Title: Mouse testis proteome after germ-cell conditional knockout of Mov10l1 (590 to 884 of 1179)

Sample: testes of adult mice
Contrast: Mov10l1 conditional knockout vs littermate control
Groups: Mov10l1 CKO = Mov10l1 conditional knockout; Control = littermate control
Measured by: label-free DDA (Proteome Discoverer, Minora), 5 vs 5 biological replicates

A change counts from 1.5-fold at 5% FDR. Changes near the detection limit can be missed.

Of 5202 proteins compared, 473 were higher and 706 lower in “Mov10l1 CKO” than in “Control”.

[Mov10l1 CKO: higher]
Slc25a11 [1.9×, 5/5 agree]
Nt5c [1.9×, 5/5 agree]
Vcam1 [1.8×, 5/5 agree]
Acsf2 [1.8×, 5/5 agree]
Coro1a [1.8×, 5/5 agree]
Rnf20 [1.8×, 5/5 agree]
Pon3 [1.8×, 5/5 agree]
Smarca2 [1.8×, 4/5 agree]
Ptp4a1 [1.8×, 5/5 agree]
Atr [1.8×, 5/5 agree]
Ces1d [1.8×, 5/5 agree]
F13a1 [1.8×, 5/5 agree]
Ptk2 [1.8×, 5/5 agree]
Gabpa [1.8×, 5/5 agree]
Nek4 [1.8×, 5/5 agree]
Etfdh [1.8×, 5/5 agree]
Acaa1a [1.8×, 5/5 agree]
Hnrnpul2 [1.8×, 5/5 agree]
Ctsd [1.8×, 5/5 agree]
Cep85 [1.8×, 5/5 agree]
Soat1 [1.8×, 4/5 agree]
Acss1 [1.8×, 5/5 agree]
Fkbp15 [1.8×, 5/5 agree]
Acaa2 [1.8×, 5/5 agree]
Mrpl14 [1.8×, 5/5 agree]
Fah [1.8×, 5/5 agree]
Top2b [1.8×, 5/5 agree]
Hsd3b3 [1.8×, 5/5 agree]
Cbr2 [1.8×, 5/5 agree]
Nup43 [1.8×, 5/5 agree]
Ptbp3 [1.8×, 5/5 agree]
Psme2 [1.8×, 5/5 agree]
Pdp1 [1.8×, 4/5 agree]
Aldoc [1.8×, 5/5 agree]
Wapl [1.8×, 5/5 agree]
Arhgdib [1.8×, 5/5 agree]
Bcat2 [1.8×, 5/5 agree]
Fkbp14 [1.8×, 5/5 agree]
Leo1 [1.8×, 5/5 agree]
Fkbp6 [1.8×, 5/5 agree]
Gm2a [1.8×, 5/5 agree]
Acad8 [1.8×, 5/5 agree]
Gtpbp4 [1.8×, 5/5 agree]
Insl3 [1.8×, 5/5 agree]
Flot1 [1.8×, 5/5 agree]
Acsbg1 [1.8×, 5/5 agree]
Arfgap1 [1.8×, 5/5 agree]
Apool [1.8×, 5/5 agree]
Armc10 [1.8×, 5/5 agree]
Tkt [1.8×, 5/5 agree]
Akr1c6 [1.8×, 5/5 agree]
Dhrs7 [1.7×, 5/5 agree]
Tmem245 [1.7×, 5/5 agree]
Galk2 [1.7×, 5/5 agree]
Cdh2 [1.7×, 5/5 agree]
Adh1 [1.7×, 5/5 agree]
Tpd52l1 [1.7×, 5/5 agree]
Naga [1.7×, 5/5 agree]
Hsd17b12 [1.7×, 5/5 agree]
Znf318 [1.7×, 5/5 agree]
Arl6ip5 [1.7×, 5/5 agree]
Msi1 [1.7×, 5/5 agree]
Acox3 [1.7×, 5/5 agree]
Stat1 [1.7×, 5/5 agree]
Cyp51a1 [1.7×, 5/5 agree]
Fads2 [1.7×, 5/5 agree]
Slc27a3 [1.7×, 5/5 agree]
Mrps22 [1.7×, 5/5 agree]
Oxa1l [1.7×, 5/5 agree]
Psme1 [1.7×, 5/5 agree]
Ctnna2 [1.7×, 5/5 agree]
Ptchd3 [1.7×, 5/5 agree]
Atp2b1 [1.7×, 5/5 agree]
Hsd3b6 [1.7×, 5/5 agree]
Etfa [1.7×, 5/5 agree]
Pik3c2a [1.7×, 5/5 agree]
Serinc3 [1.7×, 5/5 agree]
Acot1 [1.7×, 5/5 agree]
Brox [1.7×, 5/5 agree]
Bcl2l13 [1.7×, 5/5 agree]
Usp26 [1.7×, 5/5 agree]
Mcm5 [1.7×, 5/5 agree]
Asl [1.7×, 5/5 agree]
Mcm4 [1.7×, 5/5 agree]
Acbd6 [1.7×, 5/5 agree]
Slc27a1 [1.7×, 5/5 agree]
Tox4 [1.7×, 5/5 agree]
Lrrc40 [1.7×, 5/5 agree]
Alg2 [1.7×, 5/5 agree]
Cyp20a1 [1.7×, 5/5 agree]
Nqo1 [1.7×, 5/5 agree]
Acox1 [1.7×, 5/5 agree]
Pus7 [1.7×, 5/5 agree]
Adh7 [1.7×, 5/5 agree]
Maob [1.7×, 5/5 agree]
Nipsnap1 [1.7×, 5/5 agree]
Pik3r4 [1.7×, 5/5 agree]
Poglut3 [1.7×, 5/5 agree]
Idh2 [1.7×, 5/5 agree]
Septin11 [1.7×, 5/5 agree]
Slc25a5 [1.7×, 5/5 agree]
Cd2ap [1.7×, 5/5 agree]
Anp32b [1.7×, 5/5 agree]
Glg1 [1.7×, 5/5 agree]
Selenbp2 [1.7×, 5/5 agree]
Nt5c3a [1.7×, 5/5 agree]
Me2 [1.7×, 5/5 agree]
Hccs [1.7×, 5/5 agree]
Aldh1a1 [1.7×, 5/5 agree]
Acadsb [1.7×, 5/5 agree]
Mcm3 [1.7×, 5/5 agree]
Anxa3 [1.7×, 5/5 agree]
Bphl [1.7×, 5/5 agree]
Pus10 [1.7×, 5/5 agree]
Msi2 [1.7×, 5/5 agree]
Ndrg1 [1.7×, 5/5 agree]
Capg [1.7×, 5/5 agree]
Hsd3b2 [1.6×, 5/5 agree]
Unc119 [1.6×, 5/5 agree]
Ssr1 [1.6×, 5/5 agree]
Entpd5 [1.6×, 5/5 agree]
Nop2 [1.6×, 5/5 agree]
NM_009150_1-Selenbp1_cds [1.6×, 5/5 agree]
Abhd12 [1.6×, 5/5 agree]
Slc25a18 [1.6×, 5/5 agree]
Aldh4a1 [1.6×, 5/5 agree]
Gstz1 [1.6×, 5/5 agree]
Tomm40 [1.6×, 5/5 agree]
Esd [1.6×, 5/5 agree]
Akr1d1 [1.6×, 5/5 agree]
Ctsh [1.6×, 5/5 agree]
Mecp2 [1.6×, 5/5 agree]
Idh1 [1.6×, 5/5 agree]
Cd81 [1.6×, 5/5 agree]
Tmx3 [1.6×, 5/5 agree]
Gca [1.6×, 5/5 agree]
Tmem43 [1.6×, 5/5 agree]
Alg5 [1.6×, 5/5 agree]
Fbxo22 [1.6×, 5/5 agree]
Lyrm4 [1.6×, 5/5 agree]
Sec23b [1.6×, 5/5 agree]
Uros [1.6×, 5/5 agree]
Gns [1.6×, 5/5 agree]
Nt5dc1 [1.6×, 5/5 agree]
Mrpl1 [1.6×, 5/5 agree]
Aifm2 [1.6×, 5/5 agree]
Cox15 [1.6×, 5/5 agree]

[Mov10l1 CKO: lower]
Creld2 [2.9×, 5/5 agree]
Pgp [2.9×, 5/5 agree]
Phyhip [2.9×, 5/5 agree]
Tes [2.9×, 5/5 agree]
Spag6 [2.9×, 5/5 agree]
Cars2 [2.9×, 5/5 agree]
Adam32 [2.9×, 5/5 agree]
Rps6ka6 [2.9×, 5/5 agree]
Prom1 [2.9×, 4/4 agree]
Ubxn11 [2.9×, 5/5 agree]
Rbm33 [2.9×, 5/5 agree]
Man2b2 [2.9×, 5/5 agree]
Ubtd1 [2.8×, 5/5 agree]
Pikfyve [2.8×, 3/3 agree]
Ranbp17 [2.8×, 5/5 agree]
Kank3 [2.8×, 4/4 agree]
C5 [2.8×, 5/5 agree]
Amdhd2 [2.8×, 5/5 agree]
Cfap61 [2.8×, 4/4 agree]
Ngly1 [2.8×, 5/5 agree]
Acot10 [2.8×, 5/5 agree]
Ubtd2 [2.8×, 5/5 agree]
Ipo13 [2.8×, 5/5 agree]
Hip1r [2.7×, 5/5 agree]
Cep41 [2.7×, 5/5 agree]
Gdpd1 [2.7×, 5/5 agree]
Haus1 [2.7×, 4/5 agree]
Ptdss2 [2.7×, 5/5 agree]
Eef1g [2.7×, 5/5 agree]
Dynll2 [2.7×, 5/5 agree]
Dlgap4 [2.7×, 5/5 agree]
Naa11 [2.7×, 5/5 agree]
Clpb [2.7×, 5/5 agree]
Fam76a [2.7×, 4/4 agree]
Pgam2 [2.7×, 5/5 agree]
Tssk4 [2.7×, 5/5 agree]
Farsa [2.7×, 5/5 agree]
Washc1 [2.7×, 5/5 agree]
Arih1 [2.7×, 5/5 agree]
Cct6b [2.7×, 5/5 agree]
Atad2 [2.6×, 5/5 agree]
Cdv3 [2.6×, 5/5 agree]
Trim27 [2.6×, 5/5 agree]
Ppp4r1 [2.6×, 5/5 agree]
Coro2a [2.6×, 4/4 agree]
Ppp1r2 [2.6×, 5/5 agree]
Tmem175 [2.6×, 5/5 agree]
Nup210l [2.6×, 5/5 agree]
Tfam [2.6×, 5/5 agree]
Rai14 [2.6×, 5/5 agree]
Ubxn6 [2.6×, 5/5 agree]
Ggn [2.6×, 5/5 agree]
Carmil1 [2.6×, 5/5 agree]
Tdrd3 [2.5×, 5/5 agree]
Angel1 [2.5×, 5/5 agree]
Lrrc36 [2.5×, 5/5 agree]
Ppp3r2 [2.5×, 5/5 agree]
Ppp3cc [2.5×, 5/5 agree]
Fsip1 [2.5×, 5/5 agree]
Capn11 [2.5×, 5/5 agree]
Kif2c [2.5×, 5/5 agree]
Dnah17 [2.5×, 5/5 agree]
Adam18 [2.5×, 5/5 agree]
Adgb [2.5×, 5/5 agree]
Slc2a5 [2.5×, 5/5 agree]
Marchf11 [2.5×, 5/5 agree]
Pde1a [2.5×, 5/5 agree]
Dnal1 [2.5×, 5/5 agree]
Dpep3 [2.4×, 5/5 agree]
Fam170a [2.4×, 5/5 agree]
Cimip6 [2.4×, 4/4 agree]
Acot9 [2.4×, 5/5 agree]
Spag9 [2.4×, 5/5 agree]
Rnf123 [2.4×, 5/5 agree]
Prss42 [2.4×, 5/5 agree]
Ropn1l [2.4×, 5/5 agree]
Aptx [2.4×, 5/5 agree]
Clasp1 [2.4×, 5/5 agree]
Diablo [2.4×, 5/5 agree]
Ift52 [2.4×, 5/5 agree]
Kif17 [2.4×, 5/5 agree]
Ipo5 [2.4×, 5/5 agree]
Tekt2 [2.4×, 5/5 agree]
Ankrd42 [2.3×, 5/5 agree]
Catsperd [2.3×, 5/5 agree]
Xpo4 [2.3×, 5/5 agree]
Dusp13b [2.3×, 5/5 agree]
Tsga10 [2.3×, 5/5 agree]
Sccpdh [2.3×, 5/5 agree]
Gda [2.3×, 5/5 agree]
Adam2 [2.3×, 5/5 agree]
Wdr62 [2.3×, 5/5 agree]
Csnk1a1 [2.3×, 5/5 agree]
Gpi [2.3×, 5/5 agree]
Cox6b2 [2.3×, 5/5 agree]
Bsg [2.3×, 5/5 agree]
Eppin [2.3×, 5/5 agree]
Slc35f2 [2.3×, 5/5 agree]
Mipep [2.3×, 5/5 agree]
Myo5b [2.3×, 5/5 agree]
Tekt4 [2.3×, 5/5 agree]
Dynlt2 [2.3×, 5/5 agree]
Pmp2 [2.3×, 5/5 agree]
Thnsl1 [2.2×, 5/5 agree]
Asrgl1 [2.2×, 5/5 agree]
Rnf126 [2.2×, 5/5 agree]
Gnat1 [2.2×, 5/5 agree]
Prdx4 [2.2×, 5/5 agree]
Slain2 [2.2×, 5/5 agree]
Pex16 [2.2×, 5/5 agree]
Cep43 [2.2×, 5/5 agree]
Piwil2 [2.2×, 5/5 agree]
Dock6 [2.2×, 5/5 agree]
Slc2a3 [2.2×, 5/5 agree]
Mlycd [2.2×, 5/5 agree]
Ica1 [2.2×, 4/4 agree]
Cstf2 [2.2×, 5/5 agree]
Pfkp [2.1×, 5/5 agree]
Aspscr1 [2.1×, 5/5 agree]
Pex3 [2.1×, 5/5 agree]
Mdh1b [2.1×, 5/5 agree]
Fabp9 [2.1×, 5/5 agree]
Ppp1cc [2.1×, 5/5 agree]
Lrrc57 [2.1×, 5/5 agree]
Ift81 [2.1×, 5/5 agree]
Pkp1 [2.1×, 5/5 agree]
Stkld1 [2.1×, 5/5 agree]
Hspa1a [2.1×, 5/5 agree]
Prdm16 [2.1×, 5/5 agree]
Spata33 [2.1×, 5/5 agree]
Dpy19l2 [2.1×, 5/5 agree]
Lmf2 [2.1×, 5/5 agree]
Tsc22d3 [2.1×, 5/5 agree]
Jmy [2.1×, 5/5 agree]
Vps13a [2.1×, 5/5 agree]
Lrrc34 [2.1×, 5/5 agree]
Bag6 [2.1×, 5/5 agree]
Memo1 [2.1×, 5/5 agree]
Bpgm [2.1×, 5/5 agree]
Hspa4l [2.1×, 5/5 agree]
Tars3 [2.1×, 5/5 agree]
Rsph6a [2×, 5/5 agree]
Rbm4b [2×, 5/5 agree]
Trim69 [2×, 5/5 agree]
Mlf1 [2×, 5/5 agree]
Tdrd6 [2×, 5/5 agree]
Enah [2×, 5/5 agree]
Ddah2 [2×, 5/5 agree]